Evolved versus parental Pseudomonas putida KT2440 sugar-utilizing strain, both grown on a mixture of sugars

Strain JE3692 is a Pseudomonas putida KT2440 derivative engineered to catabolize xylose and arabinose alongside glucose. Clone LSM1 came from adaptive laboratory evolution of JE3692 in low-concentration mixed sugars, with each culture transferred only after complete sugar depletion. It carries mutations affecting an arabinose pathway gene and flagellar genes. Both strains were grown in a high-concentration mixture of sugars for whole-cell proteomics.

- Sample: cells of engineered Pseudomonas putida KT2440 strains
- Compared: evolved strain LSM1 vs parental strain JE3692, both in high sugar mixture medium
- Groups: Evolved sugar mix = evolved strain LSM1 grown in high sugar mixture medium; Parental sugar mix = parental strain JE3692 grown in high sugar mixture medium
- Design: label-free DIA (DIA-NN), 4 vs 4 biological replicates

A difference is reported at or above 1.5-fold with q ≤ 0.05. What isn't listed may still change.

Of 1696 proteins compared, 126 were higher and 106 lower in “Evolved sugar mix” than in “Parental sugar mix”.

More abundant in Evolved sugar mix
Flagellar hook protein FlgE (flgE): 23x, q=0.002; Hydrolase, isochorismatase family (PP_0711): 19x, q=0.001; ImpA N-terminal domain-containing protein (PP_3088): 14x, q=0.001; ImcF-like family protein (PP_3091): 13x, q=2e-05; Type VI secretion protein (PP_3100): 10x, q=0.002; Type VI secretion system lipoprotein TssJ (PP_3094): 10x, q=0.0004; Copper resistance protein A (copA): 9.2x, q=0.02; Uricase/urate oxidase (PP_3099): 8.6x, q=0.0001; Outer membrane ferric siderophore receptor, putative (PP_3155): 7.9x, q=0.01; General amino acid ABC transporter, periplasmic binding protein (aapJ): 7.8x, q=0.001; Cation ABC transporter, periplasmic cation-binding protein, putative (PP_3801): 7.5x, q=0.004; Type IV / VI secretion system DotU domain-containing protein (PP_3092): 7.3x, q=0.008; Universal stress protein family (PP_3290): 7.2x, q=0.003; OmpA domain protein (PP_3090): 7.2x, q=0.008; Lipoprotein, putative (PP_1970): 6.7x, q=0.005; Sulfonate ABC transporter, periplasmic sulfonate-binding protein SsuA (ssuA): 6.7x, q=0.02; Cation ABC transporter, ATP-binding protein, putative (PP_3802): 6.6x, q=0.01; Porin, putative (PP_0883): 5.7x, q=0.02; Chaperone-associated ATPase, putative (PP_3095): 5.6x, q=0.0002; Enoyl-CoA hydratase/isomerase family protein (PP_4030): 5.6x, q=0.01; Cytochrome c family protein (PP_5378): 5.5x, q=0.004; Aminotransferase, class III (PP_4421): 5.2x, q=0.008; Dehydrogenase subunit, putative (PP_1661): 5.1x, q=0.009; Polyhydroxyalkanoate granule-associated protein GA1 (PP_5008): 5x, q=0.004; Dipeptide ABC transporter, periplasmic dipeptide-binding protein (dppA): 4.7x, q=0.02; L-lactate dehydrogenase (lldD): 4.7x, q=0.008; Site-determining protein (fleN): 4.6x, q=0.004; Exopolysaccharide transport protein, putative (PP_3127): 4.5x, q=0.01.
Acyl-homoserine lactone acylase PvdQ (pvdQ): 4.5x, q=0.03; Polysaccharide export protein, putative (PP_3126): 4.4x, q=0.03; Protein-glutamate methylesterase/protein-glutamine glutaminase of group 3 operon (cheB3): 4.2x, q=0.02; Branched-chain amino acid ABC transporter, periplasmic amino acid-binding protein (PP_4867): 4.1x, q=0.002; D-lactate dehydrogenase, putative (PP_4737): 4.1x, q=0.003; NADH dehydrogenase (ndh): 4.1x, q=0.001; Oxidoreductase, short-chain dehydrogenase/reductase family (PP_2540): 4x, q=4e-06; Metal ABC transporter substrate-binding protein (PP_3804): 4x, q=0.007; Polyhydroxyalkanoate granule-associated protein GA2 (PP_5007): 4x, q=0.01; Pyoverdine ABC export system, permease/ATP-binding protein (pvdE): 4x, q=0.01; Universal stress protein family (PP_3288): 3.9x, q=0.001; Outer membrane ferripyoverdine receptor (fpvA): 3.9x, q=0.0002; Flagellar hook-associated protein FlgL (flgL): 3.8x, q=0.0004; Type VI secretion system baseplate subunit TssK (PP_3093): 3.7x, q=0.002; Quinone reductase (chrR): 3.6x, q=0.002; 4-hydroxybutyrate dehydrogenase (gbd): 3.6x, q=0.0002; Long-chain acyl-CoA thioester hydrolase family protein (PP_5331): 3.5x, q=0.03; Major facilitator family transporter (PP_2651): 3.5x, q=0.004; Ethanolamine ammonia-lyase small subunit (eutC): 3.5x, q=0.04; Hydratase/decarboxylase, putative (PP_2652): 3.4x, q=0.0005; Lipoprotein, putative (PP_5165): 3.3x, q=0.0009; N-carbamoyl-beta-alanine amidohydrolase, putative (PP_4034): 3.3x, q=0.004; Iron ABC transporter, periplasmic iron-binding protein, putative (PP_5196): 3.2x, q=0.003; L-arabonate dehydratase (JBx_256583): 3.2x, q=0.0001; Metal ABC transporter ATPase (PP_2731): 3.2x, q=0.02; Type VI secretion system effector, Hcp1 family (PP_3089): 3.2x, q=7e-05; Diaminobutyrate-2-oxoglutarate transaminase (PP_4223): 3.1x, q=0.05; Methylmalonate semialdehyde dehydrogenase (mmsA-2): 3.1x, q=0.02.
Flagellar hook-associated protein FlgK (flgK): 2.9x, q=0.003; Flagellar biosynthetic protein FlhF (flhF): 2.9x, q=0.01; Dihydroorotate dehydrogenase family protein (PP_4038): 2.9x, q=0.001; Ketoglutarate semialdehyde dehydrogenase (PP_3602): 2.9x, q=0.02; Acetyltransferase, GNAT family (PP_3232): 2.8x, q=0.03; Glutamate synthase, small subunit, putative (PP_4037): 2.8x, q=0.01; Adhesin (PP_0765): 2.8x, q=0.01; 3-hydroxyisobutyrate dehydrogenase (mmsB): 2.7x, q=0.01; Acetyltransferase, GNAT family (PP_3289): 2.7x, q=0.02; Flagellar P-ring protein (flgI): 2.6x, q=0.02; Medium-chain-fatty-acid CoA ligase (PP_0763): 2.6x, q=0.002; Xenobiotic reductase, putative (PP_1478): 2.6x, q=0.02; OsmC family protein (PP_0425): 2.5x, q=0.02; Beta-propeller fold lactonase family protein (PP_5392): 2.5x, q=0.004; Dienelactone hydrolase family protein (PP_1184): 2.5x, q=0.05; Gamma-glutamyltransferase (ggt-2): 2.5x, q=0.02; Quinoprotein alcohol dehydrogenase PedE (pedE): 2.5x, q=0.0004; Porin D (oprD): 2.5x, q=0.003; Response regulator (PP_0215): 2.4x, q=0.03; Flagellar basal-body rod protein FlgG (flgG): 2.4x, q=0.03; Copper resistance protein B (copB): 2.4x, q=0.04; Cytochrome c4 (PP_0126): 2.3x, q=0.02; Dipeptide ABC transporter, periplasmic peptide-binding protein (PP_0885): 2.3x, q=0.003; NH(3)-dependent NAD(+) synthetase (nadE): 2.3x, q=0.002; Alkyl hydroperoxide reductase AhpD (PP_2422): 2.3x, q=0.05; ThiJ/PfpI family protein (PP_3431): 2.3x, q=0.02; L-arabinolactonase (JBx_256582): 2.2x, q=0.001; 2-keto-3-deoxy-L-arabonate dehydratase (JBx_256584): 2.2x, q=0.003.
DUF1329 domain-containing protein (PP_0766): 2.2x, q=0.008; Glycerol kinase (glpK): 2.2x, q=0.03; Methlytransferase, UbiE/COQ5 family (PP_1987): 2.2x, q=0.01; Response regulator (PP_0888): 2.2x, q=0.03; 3-hydroxybutyryl-CoA dehydrogenase (paaH): 2x, q=0.03; RND transporter, membrane fusion protein (PP_3585): 2x, q=0.03; Catalase-peroxidase (katG): 2x, q=0.03; Quinone oxidoreductase (qor-1): 2x, q=0.02; 2-ketoglutarate semialdehyde dehydrogenase (JBx_256585): 2x, q=0.0005; Hydrolase, isochorismatase family (PP_2233): 1.9x, q=0.03; DUF3313 domain-containing protein (PP_3145): 1.9x, q=0.04; Isocitrate dehydrogenase (icd): 1.9x, q=0.005; Sugar ABC transporter, periplasmic sugar-binding protein (PP_1015): 1.8x, q=0.001; Succinate dehydrogenase, iron-sulfur protein (sdhB): 1.8x, q=0.03; PhoH family protein (PP_1291): 1.8x, q=0.02; Basic amino acid ABC transporter, periplasmic basic amino acid-binding protein (PP_4486): 1.8x, q=0.03; Porin B (oprB-1): 1.8x, q=0.005; Rhs-related protein (PP_3108): 1.7x, q=0.02; AsmA domain-containing protein (PP_0287): 1.7x, q=0.01; Homocysteine S-methyltransferase family protein (PP_0658): 1.7x, q=0.03; Aldehyde dehydrogenase family protein (PP_2585): 1.7x, q=0.01; Soluble pyridine nucleotide transhydrogenase (sthA): 1.6x, q=0.04; N-acetylmuramic acid 6-phosphate phosphatase (mupP): 1.6x, q=0.02; Azurin (PP_4870): 1.6x, q=0.04; Ubiquinol--cytochrome c reductase, cytochrome c1 (petC): 1.6x, q=0.009; Glutamate-1-semialdehyde 2,1-aminomutase (hemL): 1.5x, q=0.02; Fumarate hydratase class II (fumC): 1.5x, q=0.05; Lipoprotein, putative (PP_0753): 1.5x, q=0.03.
Cytochrome c oxidase, cbb3-type, subunit II (ccoO-1): 1.5x, q=0.03.

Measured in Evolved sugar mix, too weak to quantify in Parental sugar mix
Alginate biosynthesis transcriptional activator (algZ): 4/4 replicates; Siderophore biosynthesis protein, putative (PP_4245): 4/4 replicates; TenA family transcriptional regulator (PP_1762): 4/4 replicates; Heme/hemin ABC transporter, periplasmic heme/hemin-binding protein (PP_4689): 4/4 replicates; Branched-chain amino acid ABC transporter, ATP-binding protein (PP_4864): 4/4 replicates; Glycosyl transferase, group 1 family protein (PP_3139): 4/4 replicates; Universal stress protein family (PP_2745): 4/4 replicates; Flagellar hook-length control protein FliK (fliK): 4/4 replicates; Flagellar L-ring protein (flgH): 4/4 replicates; Acetyl-CoA synthetase, putative (PP_2351): 4/4 replicates; Conserved domain protein (PP_3134): 4/4 replicates; Basal-body rod modification protein FlgD (flgD): 4/4 replicates; Glycosyl transferase, WecB/TagA/CpsF family (PP_3141): 4/4 replicates.

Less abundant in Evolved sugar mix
Aminotransferase (PP_3786): 210x, q=2e-06; Flagellin (fliC): 200x, q=6e-06; Non-ribosomal peptide synthetase, putative (PP_3788): 51x, q=4e-05; Pyrroline-5-carboxylate reductase (proC-1): 40x, q=2e-05; Sarcosine oxidase, putative (PP_3775): 38x, q=2e-06; Cyclopropane-fatty-acyl-phospholipid synthase (cfa): 11x, q=0.003; Uncharacterized protein (PP_3699): 10x, q=0.001; Transcriptional regulator, ArsR family (PP_4966): 9.6x, q=0.0009; Chemotaxis protein CheV (cheV-3): 8.3x, q=0.008; C4-dicarboxylate transport protein (dctA): 7.2x, q=0.003; GNAT family N-acetyltransferase (PP_4942): 7x, q=0.02; ATP-grasp fold RimK-type domain-containing protein (PP_3706): 6.8x, q=0.007; Flagellar biosynthesis protein FlgN (PP_4396): 6.2x, q=0.03; MutT/nudix family protein (PP_1062): 6.2x, q=0.009; Benzoate dioxygenase, alpha subunit (benA): 5.6x, q=0.02; Uncharacterized protein (PP_1959): 5.6x, q=0.009; ABC transporter, ATP-binding protein/permease protein, putative (PP_4542): 5.3x, q=0.02; Uncharacterized protein (PP_2874): 5.3x, q=0.004; Methyl-accepting chemotaxis transducer (PP_0584): 5.3x, q=0.0004; Aerotaxis receptor Aer-2 (aer-2): 5.2x, q=0.02; Flagellar brake protein YcgR (ycgR): 5.1x, q=0.006; Lipoprotein, rare lipoprotein A family (PP_4804): 4.9x, q=0.05; Flagellar biosynthetis protein FliS (fliS): 4.7x, q=0.008; OLD protein-like TOPRIM domain-containing protein (PP_3680): 4.6x, q=0.003; S-adenosylmethionine synthase (metK): 4.5x, q=2e-06; Basic amino acid ABC transporter, ATP-binding protein (PP_4483): 4.5x, q=0.03; Conserved domain protein (PP_1246): 4.3x, q=0.002; DNA helicase-related protein (PP_3691): 4.1x, q=0.01; Uncharacterized protein (PP_3705): 3.8x, q=0.05.
OmpA family protein (PP_4669): 3.8x, q=0.009; GGDEF domain protein (PP_0165): 3.7x, q=0.03; ABC transporter, ATP-binding protein (PP_2936): 3.7x, q=0.02; Sensory box protein/response regulator (PP_4959): 3.4x, q=0.02; Aspartyl/asparaginy/proline hydroxylase domain-containing protein (PP_4570): 3.4x, q=0.01; Cobalamin biosynthesis protein CobW (cobW): 3.4x, q=0.001; ISPpu8, transposase (PP_1865): 3.3x, q=0.04; 5-methyltetrahydrofolate--homocysteine methyltransferase (metH): 3.2x, q=0.001; SH3b domain-containing protein (PP_1245): 3.1x, q=0.02; SPFH domain/Band 7 family protein (PP_4834): 3.1x, q=0.0007; Thiamine triphosphatase (PP_5187): 3x, q=0.01; tRNA uridine(34) hydroxylase (trhO): 2.8x, q=0.004; DNA translocase FtsK (ftsK): 2.8x, q=0.02; D-2-hydroxyglutarate dehydrogenase (ydiJ): 2.8x, q=0.01; Glycine dehydrogenase (decarboxylating) 1 (gcvP1): 2.7x, q=0.0007; ATP-dependent DNA helicase RecQ (recQ): 2.7x, q=0.03; GGDEF domain protein (PP_0914): 2.7x, q=0.03; Glycine cleavage system H protein 1 (gcvH1): 2.6x, q=0.04; Carbon-nitrogen hydrolase family protein (PP_3019): 2.6x, q=0.04; DnaK protein, putative (PP_4849): 2.6x, q=0.04; Uncharacterized protein (PP_3904): 2.5x, q=0.008; Heat-shock protein IbpA (ibpA): 2.5x, q=0.003; Helicase HerA central domain-containing protein (PP_4448): 2.5x, q=0.0007; Glycosyl transferase, putative (PP_1786): 2.4x, q=0.003; Uncharacterized protein (PP_1795): 2.4x, q=0.02; Amino-acid acetyltransferase (argA): 2.2x, q=0.01; RNA polymerase sigma factor RpoS (rpoS): 2.2x, q=0.003; N5-carboxyaminoimidazole ribonucleotide synthase (purK): 2.2x, q=0.05; Small ribosomal subunit protein uS19 (rpsS): 2.1x, q=0.01.
Glycosyl transferase, group 2 family protein (PP_1792): 2.1x, q=0.03; Methylenetetrahydrofolate reductase (metF): 2.1x, q=0.03; Glutamate synthase, large subunit (gltB): 1.9x, q=0.01; Acetyl-CoA carboxylase, biotin carboxylase (accC-2): 1.9x, q=0.001; L-seryl-tRNA(Sec) selenium transferase (selA): 1.9x, q=0.05; Acetolactate synthase, small subunit (ilvN): 1.8x, q=0.003; Acyl-CoA dehydrogenase, putative (PP_0368): 1.8x, q=0.02; Lipoyl synthase (lipA): 1.8x, q=0.02; Flagellar hook-associated protein 2 (fliD): 1.8x, q=0.05; Chaperone protein DnaJ (dnaJ): 1.8x, q=0.009; Chaperone protein HtpG (htpG): 1.8x, q=0.01; Oxaloacetate decarboxylase, alpha subunit (oadA): 1.8x, q=0.001; D-3-phosphoglycerate dehydrogenase (serA): 1.7x, q=0.009; Aldolase/synthase, putative (PP_1791): 1.7x, q=0.002; Protein GrpE (grpE): 1.7x, q=0.04; Acetolactate synthase (ilvB): 1.7x, q=0.002; Ketol-acid reductoisomerase (NADP(+)) (ilvC): 1.7x, q=0.03; Chaperonin GroEL (groEL): 1.6x, q=0.004; Bifunctional protein GlmU (glmU): 1.6x, q=0.04; Glutamate synthase, small subunit (gltD): 1.6x, q=0.04; Small ribosomal subunit protein uS11 (rpsK): 1.6x, q=0.04; Large ribosomal subunit protein uL29 (rpmC): 1.6x, q=0.03; Chaperone protein DnaK (dnaK): 1.6x, q=0.002; Small ribosomal subunit protein bS21 (rpsU): 1.6x, q=0.04; Phosphomethylpyrimidine synthase (thiC): 1.5x, q=0.009; 6-phosphogluconolactonase (pgl): 1.5x, q=0.02; Large ribosomal subunit protein uL16 (rplP): 1.5x, q=0.01; Large ribosomal subunit protein bL17 (rplQ): 1.5x, q=0.02; Large ribosomal subunit protein uL24 (rplX): 1.5x, q=0.01.

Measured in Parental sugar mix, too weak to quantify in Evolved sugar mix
Oxygen-independent Coproporphyrinogen III oxidase family protein (PP_3781): 4/4 replicates; Methyltransferase domain-containing protein (PP_3777): 4/4 replicates; Beta-ketoacyl-[acyl-carrier-protein] synthase III N-terminal domain-containing protein (PP_3787): 4/4 replicates; RecF/RecN/SMC N-terminal domain-containing protein (PP_3692): 4/4 replicates; Transcriptional factor-related protein (PP_0173): 4/4 replicates; Carrier domain-containing protein (PP_3782): 4/4 replicates; Response regulator (PP_5324): 4/4 replicates; Response regulator/TPR domain protein (PP_0768): 4/4 replicates; Chemotaxis protein CheV (chev-2): 4/4 replicates; Sensor histidine kinase (PP_0769): 4/4 replicates; Transcriptional regulator, Cro/CI family (PP_4100): 4/4 replicates; Catechol 1,2-dioxygenase (PP_3166): 4/4 replicates.
RarD protein (rarD-3): 4/4 replicates; Methyl-accepting chemotaxis protein McpA (mcpA): 4/4 replicates; DUF3732 domain-containing protein (PP_4535): 4/4 replicates; Motility protein, MotB family (PP_4904): 4/4 replicates; Methyl-accepting chemotaxis protein McpG (mcpG): 4/4 replicates; Membrane protein FxsA (PP_1359): 4/4 replicates; Conserved domain protein (PP_1212): 4/4 replicates.

A block of type VI secretion system proteins encoded by PP_3088–PP_3100 is markedly higher in the evolved clone. Flagellin, chemotaxis and aerotaxis proteins, and the PP_3775–PP_3788 gene cluster are lower, although some flagellar hook and ring proteins rise. The evolved clone carries many mutations, so these shifts reflect the strain as a whole and not any one genetic change.